Title: LMAN1 (Lectin, mannose binding 1) in Sus scrofa

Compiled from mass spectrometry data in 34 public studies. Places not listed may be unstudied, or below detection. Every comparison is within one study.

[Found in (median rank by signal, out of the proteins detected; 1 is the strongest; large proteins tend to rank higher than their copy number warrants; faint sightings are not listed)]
• pituitary gland — no. 210 of 6400 (1 study)
• anterior pituitary cells — no. 240 of 6400 (1 study)
• pancreas — no. 280 of 6500 (2 studies, 280 to 290)
• endometrium — no. 340 of 5100 (1 study)
• granulosa cells — no. 320 of 3700 (2 studies, 290 to 360)
• proximal colon — no. 360 of 3500 (1 study)
• liver — no. 410 of 3700 (2 studies, 380 to 450)
• cecum — no. 510 of 3500 (1 study)
• pancreatic ductal organoids — no. 780 of 8300 (1 study)
• left atrium — no. 800 of 5200 (1 study)
• IPEC-J2 cells — no. 520 of 2000 (1 study)
• breast — no. 540 of 2200 (1 study)
• articular cartilage — no. 270 of 520 (1 study)
• distal colon — no. 680 of 3200 (1 study)
• right atrium — no. 900 of 5200 (1 study)
• IPEC-J2 cells (Sus scrofa with Salmonella enterica) — no. 570 of 2100 (1 study)
• right ventricle — no. 1000 of 5000 (1 study)
• longissimus dorsi muscle — no. 1000 of 5100 (1 study)
• kidney — no. 960 of 3300 (1 study)
• left ventricle — no. 1200 of 5000 (1 study)
• jejunum — no. 1100 of 3500 (1 study)
• lung lower lobe — no. 1100 of 3200 (1 study)
• blood plasma — no. 600 of 1000 (1 study)
• lung — no. 1200 of 4200 (2 studies, 1100 to 1400)
• lung upper lobe — no. 1000 of 2900 (1 study)
• vocal fold — no. 770 of 1600 (1 study)
• airway leukocytes — no. 1100 of 2400 (1 study)
• heart left ventricle — no. 1300 of 3500 (1 study)
• jejunum — no. 820 of 1300 (1 study)
• peripheral blood mononuclear cells — no. 1400 of 2800 (1 study)
• artery — no. 1200 of 2100 (1 study)
• lung — no. 1400 of 2800 (2 studies, 600 to 2200)
• stomach pylorus — no. 1500 of 3000 (1 study)
• heart — no. 1300 of 2400 (1 study)
• ileum — no. 2000 of 3300 (1 study)
• duodenum — no. 2100 of 3500 (1 study)
• caudate nucleus — no. 3500 of 5100 (1 study)

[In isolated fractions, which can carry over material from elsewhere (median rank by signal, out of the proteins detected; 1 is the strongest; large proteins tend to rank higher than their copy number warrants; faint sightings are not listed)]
• gastric parietal cells, stimulation-associated vesicles — no. 54 of 2400 (1 study)
• gastric parietal cells, tubulovesicles — no. 190 of 2400 (1 study)
• liver, microsomes — no. 280 of 1800 (1 study)
• liver, microsomes — no. 330 of 1600 (1 study)
• seminal plasma, extracellular vesicles — no. 430 of 1500 (2 studies, 360 to 490)

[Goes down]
• 6 months vs 0 months old, large-body Lijiang pigs, in longissimus dorsi muscle of large-body Lijiang pigs: 1.6x (n=3)